**Proteome of human iPSC-derived midbrain dopaminergic neurons from healthy donors at day 60 (1 to 335 of 6369)**

Induced pluripotent stem cells from healthy donors were differentiated into midbrain dopaminergic neurons with a floor-plate protocol. The protocol used dual SMAD inhibition, sonic hedgehog, FGF8 and WNT activation, followed by maturation with BDNF, GDNF, TGF-β3, ascorbic acid, dibutyryl-cAMP and the Notch inhibitor DAPT. Progenitors from the donors were pooled in equal numbers and grown to day 60. These cultures served as controls in a study of sporadic progressive supranuclear palsy.

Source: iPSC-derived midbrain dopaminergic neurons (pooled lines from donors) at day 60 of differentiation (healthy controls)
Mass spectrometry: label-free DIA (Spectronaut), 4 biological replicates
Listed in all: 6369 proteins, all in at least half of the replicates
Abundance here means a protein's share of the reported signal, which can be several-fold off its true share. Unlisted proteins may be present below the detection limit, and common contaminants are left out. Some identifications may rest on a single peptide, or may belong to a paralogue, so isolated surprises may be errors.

gene_name	protein_name	share (%)
TUBB	Tubulin beta chain	1.1
VIM	Vimentin	0.95
GAP43	Neuromodulin	0.86
TUBB2B	Tubulin beta-2B chain	0.81
YWHAZ	14-3-3 protein zeta/delta	0.79
ACTG1	Actin, cytoplasmic 2	0.67
GAPDH	Glyceraldehyde-3-phosphate dehydrogenase	0.67
UCHL1	Ubiquitin carboxyl-terminal hydrolase isozyme L1	0.62
CFL1	Cofilin-1	0.6
DPYSL2	Dihydropyrimidinase-related protein 2	0.6
ENO1	Alpha-enolase	0.54
BASP1	Brain acid soluble protein 1	0.51
TUBB2A	Tubulin beta-2A chain	0.49
YWHAG	14-3-3 protein gamma	0.49
CALM1/CALM2/CALM3	Calmodulin-1	0.48
LDHA	L-lactate dehydrogenase A chain	0.48
PPIA	Peptidyl-prolyl cis-trans isomerase A	0.48
PKM	Pyruvate kinase PKM	0.47
SCG2	Secretogranin-2	0.45
PSAP	Prosaposin	0.45
TUBB3	Tubulin beta-3 chain	0.44
ALDOA	Fructose-bisphosphate aldolase A	0.44
HSP90B1	Endoplasmin	0.43
PFN1	Profilin-1	0.42
TPI1	Triosephosphate isomerase	0.41
PGK1	Phosphoglycerate kinase 1	0.41
LGALS1	Galectin-1	0.4
DPYSL3	Dihydropyrimidinase-related protein 3	0.39
RPL11	Large ribosomal subunit protein uL5	0.37
INA	Alpha-internexin	0.36
HSPE1	10 kDa heat shock protein, mitochondrial	0.35
VGF	Neurosecretory protein VGF	0.34
HSPA8	Heat shock cognate 71 kDa protein	0.33
TXN	Thioredoxin	0.33
HSP90AA1	Heat shock protein HSP 90-alpha	0.32
PTMA	Prothymosin alpha	0.31
STMN1	Stathmin	0.3
MDH2	Malate dehydrogenase, mitochondrial	0.29
YWHAQ	14-3-3 protein theta	0.29
VAT1	Synaptic vesicle membrane protein VAT-1 homolog	0.29
MARCKS	Myristoylated alanine-rich C-kinase substrate	0.29
ATP5F1A	ATP synthase F(1) complex subunit alpha, mitochondrial	0.29
YWHAE	14-3-3 protein epsilon	0.28
MAP1B	Microtubule-associated protein 1B	0.28
GSTP1	Glutathione S-transferase P	0.28
HSPA5	Endoplasmic reticulum chaperone BiP	0.27
MDH1	Malate dehydrogenase, cytoplasmic	0.27
ACTB	Actin, cytoplasmic 1	0.26
PRDX1	Peroxiredoxin-1	0.26
RAN	GTP-binding nuclear protein Ran	0.25
H4C1	Histone H4	0.25
SERPINH1	Serpin H1	0.25
CKB	Creatine kinase B-type	0.25
ATP5F1B	ATP synthase F(1) complex subunit beta, mitochondrial	0.24
HSP90AB1	Heat shock protein HSP 90-beta	0.24
YWHAH	14-3-3 protein eta	0.24
CRMP1	Dihydropyrimidinase-related protein 1	0.24
EEF2	Elongation factor 2	0.24
PRDX2	Peroxiredoxin-2	0.23
CALR	Calreticulin	0.23
TMSB4X	Thymosin beta-4	0.23
SOD1	Superoxide dismutase [Cu-Zn]	0.23
GNAO1	Guanine nucleotide-binding protein G(o) subunit alpha	0.22
LDHB	L-lactate dehydrogenase B chain	0.22
ENO2	Gamma-enolase	0.22
CTSB	Cathepsin B	0.22
TMSB10	Thymosin beta-10	0.22
MDN1	Midasin	0.21
PPIB	Peptidyl-prolyl cis-trans isomerase B	0.21
PRPH	Peripherin	0.2
HSPD1	60 kDa heat shock protein, mitochondrial	0.2
YWHAB	14-3-3 protein beta/alpha	0.2
MIF	Macrophage migration inhibitory factor	0.2
RTN4	Reticulon-4	0.2
GDI1	Rab GDP dissociation inhibitor alpha	0.2
PGAM1	Phosphoglycerate mutase 1	0.2
PRDX5	Peroxiredoxin-5, mitochondrial	0.2
SCARB2	Lysosome membrane protein 2	0.2
PEBP1	Phosphatidylethanolamine-binding protein 1	0.19
PDIA3	Protein disulfide-isomerase A3	0.19
NCAM1	Neural cell adhesion molecule 1	0.19
ALDOC	Fructose-bisphosphate aldolase C	0.19
HNRNPK	Heterogeneous nuclear ribonucleoprotein K	0.19
TUBB4B	Tubulin beta-4B chain	0.18
P4HB	Protein disulfide-isomerase	0.18
ERP29	Endoplasmic reticulum resident protein 29	0.18
LAMP1	Lysosome-associated membrane glycoprotein 1	0.18
AHNAK2	Protein AHNAK2	0.18
ANXA2	Annexin A2	0.17
HNRNPA2B1	Heterogeneous nuclear ribonucleoproteins A2/B1	0.17
PDIA6	Protein disulfide-isomerase A6	0.17
SLC25A3	Solute carrier family 25 member 3	0.17
ANXA5	Annexin A5	0.16
UBA1	Ubiquitin-like modifier-activating enzyme 1	0.16
COL6A3	Collagen alpha-3(VI) chain	0.16
PARK7	Parkinson disease protein 7	0.16
TPM4	Tropomyosin alpha-4 chain	0.16
CYCS	Cytochrome c	0.16
DSTN	Destrin	0.16
ARHGDIA	Rho GDP-dissociation inhibitor 1	0.16
HNRNPD	Heterogeneous nuclear ribonucleoprotein D0	0.15
EEF1G	Elongation factor 1-gamma	0.15
FSCN1	Fascin	0.15
CANX	Calnexin	0.15
FKBP10	Peptidyl-prolyl cis-trans isomerase FKBP10	0.15
EDIL3	EGF-like repeat and discoidin I-like domain-containing protein 3	0.15
RBP1	Retinol-binding protein 1	0.15
PCSK1	Neuroendocrine convertase 1	0.14
PGRMC1	Membrane-associated progesterone receptor component 1	0.14
CCT8	T-complex protein 1 subunit theta	0.14
CLTC	Clathrin heavy chain 1	0.14
VAT1L	Synaptic vesicle membrane protein VAT-1 homolog-like	0.14
DCX	Neuronal migration protein doublecortin	0.14
PRKCSH	Glucosidase 2 subunit beta	0.14
CTSD	Cathepsin D	0.13
ATP1B1	Sodium/potassium-transporting ATPase subunit beta-1	0.13
PDIA4	Protein disulfide-isomerase A4	0.13
MARCKSL1	MARCKS-related protein	0.13
TUBB6	Tubulin beta-6 chain	0.13
HEXB	Beta-hexosaminidase subunit beta	0.13
GPI	Glucose-6-phosphate isomerase	0.13
PLD3	5'-3' exonuclease PLD3	0.13
PGD	6-phosphogluconate dehydrogenase, decarboxylating	0.13
RTN3	Reticulon-3	0.12
CLIC1	Chloride intracellular channel protein 1	0.12
MAPT	Microtubule-associated protein tau	0.12
CS	Citrate synthase, mitochondrial	0.12
COL1A1	Collagen alpha-1(I) chain	0.12
LMNA	Prelamin-A/C	0.12
LAMC1	Laminin subunit gamma-1	0.12
RAB7A	Ras-related protein Rab-7a	0.11
S100A11	Protein S100-A11	0.11
EEF1B2	Elongation factor 1-beta	0.11
TKT	Transketolase	0.11
SPTAN1	Spectrin alpha chain, non-erythrocytic 1	0.11
GDI2	Rab GDP dissociation inhibitor beta	0.11
TOGARAM1	TOG array regulator of axonemal microtubules protein 1	0.11
ATP1A3	Sodium/potassium-transporting ATPase subunit alpha-3	0.11
CADM3	Cell adhesion molecule 3	0.11
GOT2	Aspartate aminotransferase, mitochondrial	0.11
ATP5PD	ATP synthase peripheral stalk subunit d, mitochondrial	0.11
VCP	Transitional endoplasmic reticulum ATPase	0.11
CKMT1A	Creatine kinase U-type, mitochondrial	0.11
KRTCAP2	Dolichyl-diphosphooligosaccharide--protein glycosyltransferase subunit KCP2	0.11
DPYSL5	Dihydropyrimidinase-related protein 5	0.11
RPLP2	Large ribosomal subunit protein P2	0.11
STXBP1	Syntaxin-binding protein 1	0.1
PAFAH1B3	Platelet-activating factor acetylhydrolase IB subunit alpha1	0.1
SNCG	Gamma-synuclein	0.1
CSTB	Cystatin-B	0.1
SLC25A5	ADP/ATP translocase 2	0.1
PFN2	Profilin-2	0.1
HSPA9	Stress-70 protein, mitochondrial	0.1
H1-4	Histone H1.4	0.1
UGDH	UDP-glucose 6-dehydrogenase	0.1
MAP2	Microtubule-associated protein 2	0.1
PCBP1	Poly(rC)-binding protein 1	0.099
FABP5	Fatty acid-binding protein 5	0.099
PALM	Paralemmin-1	0.099
ACOT7	Cytosolic acyl coenzyme A thioester hydrolase	0.099
RTN1	Reticulon-1	0.098
GNB1	Guanine nucleotide-binding protein G(I)/G(S)/G(T) subunit beta-1	0.098
HSPA1A/HSPA1B	Heat shock 70 kDa protein 1A	0.098
AKAP12	A-kinase anchor protein 12	0.096
SYP	Synaptophysin	0.096
COL2A1	Collagen alpha-1(II) chain	0.096
CNN3	Calponin-3	0.095
NCL	Nucleolin	0.094
TAGLN2	Transgelin-2	0.093
SKP1	S-phase kinase-associated protein 1	0.093
PRDX6	Peroxiredoxin-6	0.092
ATP5F1C	ATP synthase F(1) complex subunit gamma, mitochondrial	0.091
IDH1	Isocitrate dehydrogenase [NADP] cytoplasmic	0.091
STIP1	Stress-induced-phosphoprotein 1	0.09
H3C1/H3-3A/H3-4/…	Histone H3.1	0.09
ATP6V0D1	V-type proton ATPase subunit d 1	0.089
IDH2	Isocitrate dehydrogenase [NADP], mitochondrial	0.088
HNRNPM	Heterogeneous nuclear ribonucleoprotein M	0.088
FLNA	Filamin-A	0.087
PTGES3	Prostaglandin E synthase 3	0.086
GNS	N-acetylglucosamine-6-sulfatase	0.086
TUFM	Elongation factor Tu, mitochondrial	0.085
RPS3	Small ribosomal subunit protein uS3	0.085
PHB1	Prohibitin 1	0.085
BSG	Basigin	0.085
NIPSNAP1	Protein NipSnap homolog 1	0.085
RPS19	Small ribosomal subunit protein eS19	0.084
PTMS	Parathymosin	0.084
NEFL	Neurofilament light polypeptide	0.083
ARF4	ADP-ribosylation factor 4	0.083
CIRBP	Cold-inducible RNA-binding protein	0.083
ATP6V1A	V-type proton ATPase catalytic subunit A	0.082
ATP4A	Potassium-transporting ATPase alpha chain 1	0.081
VAMP2	Vesicle-associated membrane protein 2	0.081
ACO2	Aconitate hydratase, mitochondrial	0.081
CCT3	T-complex protein 1 subunit gamma	0.08
MYL6	Myosin light polypeptide 6	0.08
CALU	Calumenin	0.08
COL14A1	Collagen alpha-1(XIV) chain	0.08
MAP4	Microtubule-associated protein 4	0.08
RPLP1	Large ribosomal subunit protein P1	0.08
JPT1	Jupiter microtubule associated homolog 1	0.08
NEFM	Neurofilament medium polypeptide	0.08
PRDX3	Thioredoxin-dependent peroxide reductase, mitochondrial	0.08
FDPS	Farnesyl pyrophosphate synthase	0.079
PRKAR1A	cAMP-dependent protein kinase type I-alpha regulatory subunit	0.079
PRCP	Lysosomal Pro-X carboxypeptidase	0.079
LY6H	Lymphocyte antigen 6H	0.079
NPM1	Nucleophosmin	0.078
DYNC1H1	Cytoplasmic dynein 1 heavy chain 1	0.078
CDC42	Cell division control protein 42 homolog	0.078
ADH5	Alcohol dehydrogenase class-3	0.078
SRSF3	Serine/arginine-rich splicing factor 3	0.078
ATP5PO	ATP synthase peripheral stalk subunit OSCP, mitochondrial	0.077
GLO1	Lactoylglutathione lyase	0.076
SH3BGRL3	SH3 domain-binding glutamic acid-rich-like protein 3	0.076
TALDO1	Transaldolase	0.076
CCT6A	T-complex protein 1 subunit zeta	0.076
HMGCS1	Hydroxymethylglutaryl-CoA synthase, cytoplasmic	0.075
NME1	Nucleoside diphosphate kinase A	0.075
DBN1	Drebrin	0.075
CCT2	T-complex protein 1 subunit beta	0.075
RAB3C	Ras-related protein Rab-3C	0.073
LAMP2	Lysosome-associated membrane glycoprotein 2	0.073
PRKDC	DNA-dependent protein kinase catalytic subunit	0.073
C1QBP	Complement component 1 Q subcomponent-binding protein, mitochondrial	0.073
BAZ2A	Bromodomain adjacent to zinc finger domain protein 2A	0.072
RPS18	Small ribosomal subunit protein uS13	0.072
CAPZB	F-actin-capping protein subunit beta	0.072
AHNAK	Neuroblast differentiation-associated protein AHNAK	0.071
CXADR	Coxsackievirus and adenovirus receptor	0.071
ATP5MG	ATP synthase F(0) complex subunit g, mitochondrial	0.07
TBCA	Tubulin-specific chaperone A	0.07
CARM1	Histone-arginine methyltransferase CARM1	0.07
TPM3	Tropomyosin alpha-3 chain	0.07
RPS2	Small ribosomal subunit protein uS5	0.07
SCRN1	Secernin-1	0.07
COL6A2	Collagen alpha-2(VI) chain	0.069
SEPTIN7	Septin-7	0.069
LASP1	LIM and SH3 domain protein 1	0.069
KRT8	Keratin, type II cytoskeletal 8	0.069
XRCC6	X-ray repair cross-complementing protein 6	0.068
ARPC4	Actin-related protein 2/3 complex subunit 4	0.068
SLC18A2	Synaptic vesicular amine transporter	0.067
DDAH2	Putative hydrolase DDAH2	0.067
SFPQ	Splicing factor, proline- and glutamine-rich	0.067
DYNLL1	Dynein light chain 1, cytoplasmic	0.067
RAB14	Ras-related protein Rab-14	0.067
RPS7	Small ribosomal subunit protein eS7	0.067
ECHS1	Enoyl-CoA hydratase, mitochondrial	0.067
RPSA	Small ribosomal subunit protein uS2	0.067
MYDGF	Myeloid-derived growth factor	0.067
RCN1	Reticulocalbin-1	0.066
ALCAM	CD166 antigen	0.066
RAB3B	Ras-related protein Rab-3B	0.066
CD99	CD99 antigen	0.066
NUTF2	Nuclear transport factor 2	0.065
GSN	Gelsolin	0.065
FMOD	Fibromodulin	0.065
ALDH2	Aldehyde dehydrogenase, mitochondrial	0.065
EEF1D	Elongation factor 1-delta	0.065
PSMA4	Proteasome subunit alpha type-4	0.064
RPS16	Small ribosomal subunit protein uS9	0.064
GARS1	Glycine--tRNA ligase	0.064
AK1	Adenylate kinase isoenzyme 1	0.064
SPCS1	Signal peptidase complex subunit 1	0.063
AHCY	Adenosylhomocysteinase	0.063
SLC25A4	ADP/ATP translocase 1	0.063
GANAB	Neutral alpha-glucosidase AB	0.063
HSPB1	Heat shock protein beta-1	0.062
TXNDC5	Thioredoxin domain-containing protein 5	0.062
DDOST	Dolichyl-diphosphooligosaccharide--protein glycosyltransferase 48 kDa subunit	0.061
BGN	Biglycan	0.061
ARL6IP5	PRA1 family protein 3	0.061
PPP2R1A	Serine/threonine-protein phosphatase 2A 65 kDa regulatory subunit A alpha isoform	0.061
ATP5PB	ATP synthase peripheral stalk subunit b, mitochondrial	0.061
MARS1	Methionine--tRNA ligase, cytoplasmic	0.061
VDAC1	Non-selective voltage-gated ion channel VDAC1	0.061
RPS28	Small ribosomal subunit protein eS28	0.061
RUFY3	Protein RUFY3	0.06
MMP14	Matrix metalloproteinase-14	0.06
PHB2	Prohibitin-2	0.06
EEF1A2	Elongation factor 1-alpha 2	0.06
CRIP2	Cysteine-rich protein 2	0.06
SLC3A2	Amino acid transporter heavy chain SLC3A2	0.06
EML5	Echinoderm microtubule-associated protein-like 5	0.059
ACAT2	Acetyl-CoA acetyltransferase, cytosolic	0.059
FKBP1A	Peptidyl-prolyl cis-trans isomerase FKBP1A	0.059
SPTBN1	Spectrin beta chain, non-erythrocytic 1	0.059
EIF4A1	Eukaryotic initiation factor 4A-I	0.059
SPARC	SPARC	0.059
AKR1A1	Aldo-keto reductase family 1 member A1	0.059
ACTR1A	Alpha-centractin	0.059
DCLK1	Serine/threonine-protein kinase DCLK1	0.059
POGLUT1	Protein O-glucosyltransferase 1	0.058
BCAP31	B-cell receptor-associated protein 31	0.058
ATP1A1	Sodium/potassium-transporting ATPase subunit alpha-1	0.058
PLS3	Plastin-3	0.058
ANP32A	Acidic leucine-rich nuclear phosphoprotein 32 family member A	0.058
FH	Fumarate hydratase, mitochondrial	0.058
ACLY	ATP-citrate synthase	0.057
PEA15	Astrocytic phosphoprotein PEA-15	0.057
FASN	Fatty acid synthase	0.057
ATP6V1B2	V-type proton ATPase subunit B, brain isoform	0.057
PCBP2	Poly(rC)-binding protein 2	0.057
RPS3A	Small ribosomal subunit protein eS1	0.057
CPE	Carboxypeptidase E	0.057
CCT7	T-complex protein 1 subunit eta	0.056
PHGDH	D-3-phosphoglycerate dehydrogenase	0.056
ADD1	Alpha-adducin	0.056
MAPRE1	Microtubule-associated protein RP/EB family member 1	0.056
TUBB4A	Tubulin beta-4A chain	0.056
OXCT1	Succinyl-CoA:3-ketoacid coenzyme A transferase 1, mitochondrial	0.056
GNB2	Guanine nucleotide-binding protein G(I)/G(S)/G(T) subunit beta-2	0.056
ANXA6	Annexin A6	0.055
HNRNPC	Heterogeneous nuclear ribonucleoproteins C1/C2	0.055
GLOD4	Glyoxalase domain-containing protein 4	0.055
HINT1	Adenosine 5'-monophosphoramidase HINT1	0.055
TCP1	T-complex protein 1 subunit alpha	0.055
L1CAM	Neural cell adhesion molecule L1	0.055
NAP1L1	Nucleosome assembly protein 1-like 1	0.055
RPLP0	Large ribosomal subunit protein uL10	0.055
TBCB	Tubulin-folding cofactor B	0.055
SV2A	Synaptic vesicle glycoprotein 2A	0.055
COTL1	Coactosin-like protein	0.054
CALD1	Caldesmon	0.054
WDR1	WD repeat-containing protein 1	0.054
RPS12	Small ribosomal subunit protein eS12	0.054
TUBA1C	Tubulin alpha-1C chain	0.054
ARF5	ADP-ribosylation factor 5	0.054
RNH1	Ribonuclease inhibitor	0.054
CLTA	Clathrin light chain A	0.053
ATP5PF	ATP synthase peripheral stalk subunit F6, mitochondrial	0.053
HYOU1	Hypoxia up-regulated protein 1	0.053
RPS13	Small ribosomal subunit protein uS15	0.053

Many of the most abundant proteins belong to growing neurons: GAP43, the neuronal tubulin TUBB3, alpha-internexin, the collapsin-response mediators DPYSL2 and DPYSL3, BASP1, stathmin and UCHL1. The dense-core vesicle proteins secretogranin-2 and VGF also rank high. High vimentin and galectin-1 suggest that progenitors or non-neuronal cells remain in the cultures alongside the neurons. The four replicates are independent differentiations of the same pooled lines from three donors, so they do not capture variation between individuals.